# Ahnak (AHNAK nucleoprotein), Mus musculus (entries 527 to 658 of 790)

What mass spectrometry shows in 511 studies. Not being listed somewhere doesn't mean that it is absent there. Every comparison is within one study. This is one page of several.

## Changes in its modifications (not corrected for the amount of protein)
S3017 phosphorylation (E9Q616): HBSS starvation (1 h) vs fed DMEM, in ULK1-re-expressing cells, in ULK1/ULK2 double knockout mouse embryonic fibroblasts: 1.8x lower (n=5)
S3042 phosphorylation (E9Q616): HBSS starvation (1 h) vs fed DMEM, in ULK1-re-expressing cells, in ULK1/ULK2 double knockout mouse embryonic fibroblasts: 1.8x lower (n=5)
S3088 phosphorylation (E9Q616): insulin (100 nM, 10 min) vs no insulin, in dexamethasone-treated cells, in mouse 3T3-L1 adipocytes differentiated in culture: 2.2x lower (n=4)
S3088 phosphorylation (E9Q616): chronic insulin vs untreated, both insulin-stimulated, in mouse 3T3-L1 adipocytes differentiated in culture: 2.2x higher (n=4)
S3088 phosphorylation (E9Q616): dexamethasone vs untreated, both unstimulated, in mouse 3T3-L1 adipocytes differentiated in culture: 1.8x higher (n=4)
S3090 phosphorylation (E9Q616): dexamethasone vs untreated, both unstimulated, in mouse 3T3-L1 adipocytes differentiated in culture: 2.6x higher (n=4)
S3139 phosphorylation (E9Q616): BCNU and auranofin (2 h) vs untreated, both without insulin, in 3T3-L1 adipocytes differentiated in culture from fibroblasts: 2.4x higher (n=4)
S3139 phosphorylation (E9Q616): etoposide (0.5 µM, 4 h) vs untreated, in mouse embryonic stem cells grown in SILAC medium: 1.7x lower (n=2)
S3140 phosphorylation (E9Q616): insulin (100 nM, 10 min) vs no insulin, in control cells, in mouse 3T3-L1 adipocytes differentiated in culture: 1.7x higher (n=6)
S3140 phosphorylation (E9Q616): insulin (100 nM, 10 min) vs no insulin, in dexamethasone-treated cells, in mouse 3T3-L1 adipocytes differentiated in culture: 3.5x higher (n=4)
S3140 phosphorylation (E9Q616): insulin (100 nM, 10 min) vs no insulin, in MPQ-treated cells, in mouse 3T3-L1 adipocytes differentiated in culture: 2.4x higher (n=4)
S3140 phosphorylation (E9Q616): insulin (100 nM, 10 min) vs no insulin, in antimycin A-treated cells, in mouse 3T3-L1 adipocytes differentiated in culture: 1.6x higher (n=4)
S3140 phosphorylation (E9Q616): dexamethasone vs untreated, both insulin-stimulated, in mouse 3T3-L1 adipocytes differentiated in culture: 1.6x higher (n=4)
S3140 phosphorylation (E9Q616): HBSS starvation (1 h) vs fed DMEM, in ULK1-re-expressing cells, in ULK1/ULK2 double knockout mouse embryonic fibroblasts: 2.4x lower (n=5)
S3253 phosphorylation (E9Q616): insulin (100 nM, 10 min) vs no insulin, in control cells, in mouse 3T3-L1 adipocytes differentiated in culture: 1.9x higher (n=6)
S3253 phosphorylation (E9Q616): insulin (100 nM, 10 min) vs no insulin, in MPQ-treated cells, in mouse 3T3-L1 adipocytes differentiated in culture: 2x higher (n=4)
S3253 phosphorylation (E9Q616): dexamethasone vs untreated, both insulin-stimulated, in mouse 3T3-L1 adipocytes differentiated in culture: 2.5x lower (n=4)
S332 phosphorylation (E9Q616): insulin (100 nM, 10 min) vs no insulin, in TNF-treated cells, in mouse 3T3-L1 adipocytes differentiated in culture: 4.2x higher (n=4)
S334 phosphorylation (E9Q616): dexamethasone vs untreated, both insulin-stimulated, in mouse 3T3-L1 adipocytes differentiated in culture: 14x lower (n=4)
S3744 phosphorylation (E9Q616): dexamethasone vs untreated, both insulin-stimulated, in mouse 3T3-L1 adipocytes differentiated in culture: 2x lower (n=4)
S3744 phosphorylation (E9Q616): TNF vs untreated, both insulin-stimulated, in mouse 3T3-L1 adipocytes differentiated in culture: 2x higher (n=4)
S3744 phosphorylation (E9Q616): dexamethasone vs untreated, both unstimulated, in mouse 3T3-L1 adipocytes differentiated in culture: 2.1x lower (n=4)
S3744 phosphorylation (E9Q616): TNF vs untreated, both unstimulated, in mouse 3T3-L1 adipocytes differentiated in culture: 2.2x higher (n=4)
S385 phosphorylation (E9Q616): chronic insulin vs untreated, both insulin-stimulated, in mouse 3T3-L1 adipocytes differentiated in culture: 2.3x higher (n=4)
S385 phosphorylation (E9Q616): dexamethasone vs untreated, both insulin-stimulated, in mouse 3T3-L1 adipocytes differentiated in culture: 2x higher (n=4)
S385 phosphorylation (E9Q616): dexamethasone vs untreated, both unstimulated, in mouse 3T3-L1 adipocytes differentiated in culture: 1.7x higher (n=4)
S3951 phosphorylation (E9Q616): human ULK1 re-expression vs vector control, both starved in HBSS, in ULK1/ULK2 double knockout mouse embryonic fibroblasts: 6.7x higher (n=5)
S3998 phosphorylation (E9Q616): human ULK1 re-expression vs vector control, both starved in HBSS, in ULK1/ULK2 double knockout mouse embryonic fibroblasts: 4x higher (n=5)
S4079 phosphorylation (E9Q616): human ULK1 re-expression vs vector control, both starved in HBSS, in ULK1/ULK2 double knockout mouse embryonic fibroblasts: 2.5x higher (n=5)
S4184 phosphorylation (E9Q616): dexamethasone vs untreated, both insulin-stimulated, in mouse 3T3-L1 adipocytes differentiated in culture: 1.9x lower (n=4)
S42 phosphorylation (E9Q616): insulin (100 nM, 10 min) vs no insulin, in control cells, in mouse 3T3-L1 adipocytes differentiated in culture: 8.8x higher (n=6)
S42 phosphorylation (E9Q616): insulin (100 nM, 10 min) vs no insulin, in chronic insulin-treated cells, in mouse 3T3-L1 adipocytes differentiated in culture: 5.3x higher (n=4)
S42 phosphorylation (E9Q616): insulin (100 nM, 10 min) vs no insulin, in dexamethasone-treated cells, in mouse 3T3-L1 adipocytes differentiated in culture: 7.8x higher (n=4)
S42 phosphorylation (E9Q616): insulin (100 nM, 10 min) vs no insulin, in TNF-treated cells, in mouse 3T3-L1 adipocytes differentiated in culture: 4.3x higher (n=4); this study has 4 more such comparisons
S42 phosphorylation (E9Q616): etoposide (0.5 µM, 4 h) vs untreated, in mouse embryonic stem cells grown in SILAC medium: 3.7x lower (n=2)
S4238 phosphorylation (E9Q616): insulin (100 nM, 10 min) vs no insulin, in dexamethasone-treated cells, in mouse 3T3-L1 adipocytes differentiated in culture: 2.6x lower (n=4)
S4238 phosphorylation (E9Q616): insulin (100 nM, 10 min) vs no insulin, in antimycin A-treated cells, in mouse 3T3-L1 adipocytes differentiated in culture: 1.8x lower (n=4)
S4238 phosphorylation (E9Q616): antimycin A vs untreated, both insulin-stimulated, in mouse 3T3-L1 adipocytes differentiated in culture: 13x higher (n=4)
S4300 phosphorylation (E9Q616): dexamethasone vs untreated, both insulin-stimulated, in mouse 3T3-L1 adipocytes differentiated in culture: 2.2x higher (n=4)
S4300 phosphorylation (E9Q616): human ULK1 re-expression vs vector control, both starved in HBSS, in ULK1/ULK2 double knockout mouse embryonic fibroblasts: 2.6x higher (n=5)
S4318 phosphorylation (E9Q616): dexamethasone vs untreated, both insulin-stimulated, in mouse 3T3-L1 adipocytes differentiated in culture: 5.3x lower (n=4)
S4318 phosphorylation (E9Q616): dexamethasone vs untreated, both unstimulated, in mouse 3T3-L1 adipocytes differentiated in culture: 4.6x lower (n=4)
S4318 phosphorylation (E9Q616): human ULK1 re-expression vs vector control, both starved in HBSS, in ULK1/ULK2 double knockout mouse embryonic fibroblasts: 6.1x higher (n=5)
S4590 phosphorylation (E9Q616): dexamethasone vs untreated, both unstimulated, in mouse 3T3-L1 adipocytes differentiated in culture: 3.4x lower (n=4)
S4628 phosphorylation (E9Q616): HBSS starvation (1 h) vs fed DMEM, in ULK1-re-expressing cells, in ULK1/ULK2 double knockout mouse embryonic fibroblasts: 1.7x lower (n=5)
S4648 phosphorylation (E9Q616): insulin stimulation vs no insulin, both untreated, in 3T3-L1 adipocytes differentiated in culture from fibroblasts: 1.7x lower (n=4)
S4648 phosphorylation (E9Q616): insulin (100 nM, 10 min) vs no insulin, in dexamethasone-treated cells, in mouse 3T3-L1 adipocytes differentiated in culture: 1.8x lower (n=4)
S4648 phosphorylation (E9Q616): antimycin A vs untreated, both insulin-stimulated, in mouse 3T3-L1 adipocytes differentiated in culture: 4.9x higher (n=4)
S4648 phosphorylation (E9Q616): dexamethasone vs untreated, both unstimulated, in mouse 3T3-L1 adipocytes differentiated in culture: 2.3x higher (n=4)
S4648 phosphorylation (E9Q616): antimycin A vs untreated, both unstimulated, in mouse 3T3-L1 adipocytes differentiated in culture: 5.6x higher (n=4)
S4678 phosphorylation (E9Q616): antimycin A vs untreated, both insulin-stimulated, in mouse 3T3-L1 adipocytes differentiated in culture: 1.9x higher (n=4)
S4678 phosphorylation (E9Q616): dexamethasone vs untreated, both unstimulated, in mouse 3T3-L1 adipocytes differentiated in culture: 1.6x higher (n=4)
S4678 phosphorylation (E9Q616): antimycin A vs untreated, both unstimulated, in mouse 3T3-L1 adipocytes differentiated in culture: 2.5x higher (n=4)
S4690 phosphorylation (E9Q616): human ULK1 re-expression vs vector control, both starved in HBSS, in ULK1/ULK2 double knockout mouse embryonic fibroblasts: 5.6x higher (n=5)
S4740 phosphorylation (E9Q616): insulin (100 nM, 10 min) vs no insulin, in dexamethasone-treated cells, in mouse 3T3-L1 adipocytes differentiated in culture: 1.6x higher (n=4)
S4740 phosphorylation (E9Q616): insulin (100 nM, 10 min) vs no insulin, in MPQ-treated cells, in mouse 3T3-L1 adipocytes differentiated in culture: 1.7x higher (n=4)
S4740 phosphorylation (E9Q616): HBSS starvation (1 h) vs fed DMEM, in ULK1-re-expressing cells, in ULK1/ULK2 double knockout mouse embryonic fibroblasts: 1.7x lower (n=5)
S4789 phosphorylation (E9Q616): insulin (100 nM, 10 min) vs no insulin, in control cells, in mouse 3T3-L1 adipocytes differentiated in culture: 2.3x higher (n=6)
S4789 phosphorylation (E9Q616): insulin (100 nM, 10 min) vs no insulin, in dexamethasone-treated cells, in mouse 3T3-L1 adipocytes differentiated in culture: 4.2x higher (n=4)
S4789 phosphorylation (E9Q616): insulin (100 nM, 10 min) vs no insulin, in TNF-treated cells, in mouse 3T3-L1 adipocytes differentiated in culture: 1.8x higher (n=4)
S4789 phosphorylation (E9Q616): insulin (100 nM, 10 min) vs no insulin, in MPQ-treated cells, in mouse 3T3-L1 adipocytes differentiated in culture: 2.4x higher (n=4); this study has 2 more such comparisons
S4879 phosphorylation (E9Q616): etoposide (0.5 µM, 4 h) vs untreated, in mouse embryonic stem cells grown in SILAC medium: 3.6x lower (n=2)
S4879 phosphorylation (E9Q616): 32 °C vs 37 °C, both in 350 mOsm/l medium, in quiescent primary lung fibroblasts from mice, grown to confluence in culture: 1.9x lower (n=2)
S4890 phosphorylation (E9Q616): insulin stimulation vs no insulin, both untreated, in 3T3-L1 adipocytes differentiated in culture from fibroblasts: 4.9x higher (n=4)
S4890 phosphorylation (E9Q616): insulin (100 nM, 10 min) vs no insulin, in control cells, in mouse 3T3-L1 adipocytes differentiated in culture: 6.1x higher (n=6)
S4890 phosphorylation (E9Q616): insulin (100 nM, 10 min) vs no insulin, in chronic insulin-treated cells, in mouse 3T3-L1 adipocytes differentiated in culture: 3.4x higher (n=4)
S4890 phosphorylation (E9Q616): insulin (100 nM, 10 min) vs no insulin, in dexamethasone-treated cells, in mouse 3T3-L1 adipocytes differentiated in culture: 9x higher (n=4)
S4890 phosphorylation (E9Q616): insulin (100 nM, 10 min) vs no insulin, in TNF-treated cells, in mouse 3T3-L1 adipocytes differentiated in culture: 4.7x higher (n=4); this study has 2 more such comparisons
S4890 phosphorylation (E9Q616): HBSS starvation (1 h) vs fed DMEM, in ULK1-re-expressing cells, in ULK1/ULK2 double knockout mouse embryonic fibroblasts: 3.6x lower (n=5)
S4890 phosphorylation (E9Q616): 4OHT induction of cRAF-ErT2 (2 h) vs non-induced, both with DMSO, in Erk1-knockout, Erk2-null mouse embryonic stem cells expressing analogue-sensitive Erk2 Q103A and inducible cRAF-ErT2: 4.5x higher (n=3)
S4890 phosphorylation (E9Q616): 1-NM-PP1 vs DMSO pretreatment, both with 4OHT induction, in Erk1-knockout, Erk2-null mouse embryonic stem cells expressing analogue-sensitive Erk2 Q103A and inducible cRAF-ErT2: 1.9x lower (n=3)
S4890 phosphorylation (E9Q616): pilocarpine-induced status epilepticus vs mock treatment, both 4 h after, diazepam given to both, in hippocampus of adult male C57BL/6N mice: 2x higher (n=4)
S4890 phosphorylation (E9Q616): pilocarpine-induced status epilepticus vs mock treatment, both 24 h after, diazepam given to both, in hippocampus of adult male C57BL/6N mice: 1.9x higher (n=4)
S4905 phosphorylation (E9Q616): insulin (100 nM, 10 min) vs no insulin, in control cells, in mouse 3T3-L1 adipocytes differentiated in culture: 4.9x higher (n=6)
S4905 phosphorylation (E9Q616): insulin (100 nM, 10 min) vs no insulin, in MPQ-treated cells, in mouse 3T3-L1 adipocytes differentiated in culture: 18x higher (n=4)
S4906 phosphorylation (E9Q616): BCNU and auranofin (2 h) vs untreated, both stimulated with insulin, in 3T3-L1 adipocytes differentiated in culture from fibroblasts: 4x higher (n=4)
S4906 phosphorylation (E9Q616): insulin (100 nM, 10 min) vs no insulin, in control cells, in mouse 3T3-L1 adipocytes differentiated in culture: 8x higher (n=6)
S4906 phosphorylation (E9Q616): insulin (100 nM, 10 min) vs no insulin, in dexamethasone-treated cells, in mouse 3T3-L1 adipocytes differentiated in culture: 22x higher (n=4)
S4906 phosphorylation (E9Q616): insulin (100 nM, 10 min) vs no insulin, in TNF-treated cells, in mouse 3T3-L1 adipocytes differentiated in culture: 5.2x higher (n=4)
S4906 phosphorylation (E9Q616): insulin (100 nM, 10 min) vs no insulin, in MPQ-treated cells, in mouse 3T3-L1 adipocytes differentiated in culture: 10x higher (n=4); this study has 2 more such comparisons
S4966 phosphorylation (E9Q616): insulin (100 nM, 10 min) vs no insulin, in TNF-treated cells, in mouse 3T3-L1 adipocytes differentiated in culture: 7x higher (n=4)
S5049 phosphorylation (E9Q616): chronic insulin vs untreated, both insulin-stimulated, in mouse 3T3-L1 adipocytes differentiated in culture: 2.5x higher (n=4)
S5049 phosphorylation (E9Q616): antimycin A vs untreated, both insulin-stimulated, in mouse 3T3-L1 adipocytes differentiated in culture: 3.2x higher (n=4)
S5049 phosphorylation (E9Q616): human ULK1 re-expression vs vector control, both starved in HBSS, in ULK1/ULK2 double knockout mouse embryonic fibroblasts: 2.4x higher (n=5)
S5059 phosphorylation (E9Q616): antimycin A vs untreated, both insulin-stimulated, in mouse 3T3-L1 adipocytes differentiated in culture: 2x higher (n=4)
S5059 phosphorylation (E9Q616): dexamethasone vs untreated, both unstimulated, in mouse 3T3-L1 adipocytes differentiated in culture: 2.5x higher (n=4)
S5099 phosphorylation (E9Q616): BCNU and auranofin (2 h) vs untreated, both without insulin, in 3T3-L1 adipocytes differentiated in culture from fibroblasts: 2.3x lower (n=4)
S5099 phosphorylation (E9Q616): BCNU and auranofin (2 h) vs untreated, both stimulated with insulin, in 3T3-L1 adipocytes differentiated in culture from fibroblasts: 2.1x lower (n=4)
S5099 phosphorylation (E9Q616): chronic insulin vs untreated, both insulin-stimulated, in mouse 3T3-L1 adipocytes differentiated in culture: 1.9x higher (n=4)
S5173 phosphorylation (E9Q616): human ULK1 re-expression vs vector control, both starved in HBSS, in ULK1/ULK2 double knockout mouse embryonic fibroblasts: 2.6x higher (n=5)
S5198 phosphorylation (E9Q616): insulin (100 nM, 10 min) vs no insulin, in control cells, in mouse 3T3-L1 adipocytes differentiated in culture: 2x lower (n=6)
S5198 phosphorylation (E9Q616): chronic insulin vs untreated, both insulin-stimulated, in mouse 3T3-L1 adipocytes differentiated in culture: 2.3x higher (n=4)
S5198 phosphorylation (E9Q616): dexamethasone vs untreated, both insulin-stimulated, in mouse 3T3-L1 adipocytes differentiated in culture: 1.8x higher (n=4)
S5198 phosphorylation (E9Q616): TNF vs untreated, both insulin-stimulated, in mouse 3T3-L1 adipocytes differentiated in culture: 1.9x higher (n=4)
S5198 phosphorylation (E9Q616): antimycin A vs untreated, both insulin-stimulated, in mouse 3T3-L1 adipocytes differentiated in culture: 2.1x higher (n=4)
S5228 phosphorylation (E9Q616): insulin (100 nM, 10 min) vs no insulin, in dexamethasone-treated cells, in mouse 3T3-L1 adipocytes differentiated in culture: 2.2x lower (n=4)
S5228 phosphorylation (E9Q616): antimycin A vs untreated, both insulin-stimulated, in mouse 3T3-L1 adipocytes differentiated in culture: 7.1x higher (n=4)
S5228 phosphorylation (E9Q616): dexamethasone vs untreated, both unstimulated, in mouse 3T3-L1 adipocytes differentiated in culture: 3.9x higher (n=4)
S5228 phosphorylation (E9Q616): antimycin A vs untreated, both unstimulated, in mouse 3T3-L1 adipocytes differentiated in culture: 8.8x higher (n=4)
S5231 phosphorylation (E9Q616): dexamethasone vs untreated, both insulin-stimulated, in mouse 3T3-L1 adipocytes differentiated in culture: 3.1x higher (n=4)
S5231 phosphorylation (E9Q616): dexamethasone vs untreated, both unstimulated, in mouse 3T3-L1 adipocytes differentiated in culture: 2.6x higher (n=4)
S5244 phosphorylation (E9Q616): insulin (100 nM, 10 min) vs no insulin, in control cells, in mouse 3T3-L1 adipocytes differentiated in culture: 2.9x higher (n=6)
S5244 phosphorylation (E9Q616): insulin (100 nM, 10 min) vs no insulin, in MPQ-treated cells, in mouse 3T3-L1 adipocytes differentiated in culture: 2.9x higher (n=4)
S5244 phosphorylation (E9Q616): insulin (100 nM, 10 min) vs no insulin, in antimycin A-treated cells, in mouse 3T3-L1 adipocytes differentiated in culture: 2.2x higher (n=4)
S5244 phosphorylation (E9Q616): dexamethasone vs untreated, both insulin-stimulated, in mouse 3T3-L1 adipocytes differentiated in culture: 1.7x lower (n=4)
S5287 phosphorylation (E9Q616): BCNU and auranofin (2 h) vs untreated, both stimulated with insulin, in 3T3-L1 adipocytes differentiated in culture from fibroblasts: 2.5x higher (n=4)
S5287 phosphorylation (E9Q616): chronic insulin vs untreated, both insulin-stimulated, in mouse 3T3-L1 adipocytes differentiated in culture: 1.8x higher (n=4)
S5287 phosphorylation (E9Q616): dexamethasone vs untreated, both insulin-stimulated, in mouse 3T3-L1 adipocytes differentiated in culture: 1.6x higher (n=4)
S5287 phosphorylation (E9Q616): antimycin A vs untreated, both insulin-stimulated, in mouse 3T3-L1 adipocytes differentiated in culture: 2.8x higher (n=4)
S5292 phosphorylation (E9Q616): antimycin A vs untreated, both insulin-stimulated, in mouse 3T3-L1 adipocytes differentiated in culture: 1.9x higher (n=4)
S5303 phosphorylation (E9Q616): insulin stimulation vs no insulin, both untreated, in 3T3-L1 adipocytes differentiated in culture from fibroblasts: 2x lower (n=4)
S5303 phosphorylation (E9Q616): insulin (100 nM, 10 min) vs no insulin, in control cells, in mouse 3T3-L1 adipocytes differentiated in culture: 1.9x lower (n=6)
S5303 phosphorylation (E9Q616): insulin (100 nM, 10 min) vs no insulin, in dexamethasone-treated cells, in mouse 3T3-L1 adipocytes differentiated in culture: 1.6x lower (n=4)
S5303 phosphorylation (E9Q616): chronic insulin vs untreated, both insulin-stimulated, in mouse 3T3-L1 adipocytes differentiated in culture: 1.9x higher (n=4)
S5303 phosphorylation (E9Q616): dexamethasone vs untreated, both insulin-stimulated, in mouse 3T3-L1 adipocytes differentiated in culture: 1.7x higher (n=4); this study has 2 more such comparisons
S5303 phosphorylation (E9Q616): human ULK1 re-expression vs vector control, both starved in HBSS, in ULK1/ULK2 double knockout mouse embryonic fibroblasts: 3.1x higher (n=5)
S5325 phosphorylation (E9Q616): HBSS starvation (1 h) vs fed DMEM, in ULK1-re-expressing cells, in ULK1/ULK2 double knockout mouse embryonic fibroblasts: 2.6x lower (n=5)
S5350 phosphorylation (E9Q616): antimycin A vs untreated, both insulin-stimulated, in mouse 3T3-L1 adipocytes differentiated in culture: 2.3x higher (n=4)
S5350 phosphorylation (E9Q616): dexamethasone vs untreated, both unstimulated, in mouse 3T3-L1 adipocytes differentiated in culture: 2.1x higher (n=4)
S5350 phosphorylation (E9Q616): antimycin A vs untreated, both unstimulated, in mouse 3T3-L1 adipocytes differentiated in culture: 2.3x higher (n=4)
S5378 phosphorylation (E9Q616): BCNU and auranofin (2 h) vs untreated, both stimulated with insulin, in 3T3-L1 adipocytes differentiated in culture from fibroblasts: 1.9x lower (n=4)
S5378 phosphorylation (E9Q616): insulin stimulation vs no insulin, both untreated, in 3T3-L1 adipocytes differentiated in culture from fibroblasts: 1.9x higher (n=4)
S5378 phosphorylation (E9Q616): insulin (100 nM, 10 min) vs no insulin, in MPQ-treated cells, in mouse 3T3-L1 adipocytes differentiated in culture: 3.6x higher (n=4)
S5378 phosphorylation (E9Q616): human ULK1 re-expression vs vector control, both starved in HBSS, in ULK1/ULK2 double knockout mouse embryonic fibroblasts: 2.4x higher (n=5)
S5393 phosphorylation (E9Q616): insulin stimulation vs no insulin, both untreated, in 3T3-L1 adipocytes differentiated in culture from fibroblasts: 1.8x lower (n=4)
S5393 phosphorylation (E9Q616): chronic insulin vs untreated, both insulin-stimulated, in mouse 3T3-L1 adipocytes differentiated in culture: 3.3x higher (n=4)
S5393 phosphorylation (E9Q616): TNF vs untreated, both insulin-stimulated, in mouse 3T3-L1 adipocytes differentiated in culture: 3.3x higher (n=4)
S5393 phosphorylation (E9Q616): antimycin A vs untreated, both insulin-stimulated, in mouse 3T3-L1 adipocytes differentiated in culture: 2.2x higher (n=4)
S5393 phosphorylation (E9Q616): TNF vs untreated, both unstimulated, in mouse 3T3-L1 adipocytes differentiated in culture: 3.4x higher (n=4)
S5393 phosphorylation (E9Q616): antimycin A vs untreated, both unstimulated, in mouse 3T3-L1 adipocytes differentiated in culture: 2.1x higher (n=4)
S5414 phosphorylation (E9Q616): TNF vs untreated, both unstimulated, in mouse 3T3-L1 adipocytes differentiated in culture: 4.1x higher (n=4)
S5416 phosphorylation (E9Q616): human ULK1 re-expression vs vector control, both starved in HBSS, in ULK1/ULK2 double knockout mouse embryonic fibroblasts: 6.6x higher (n=5)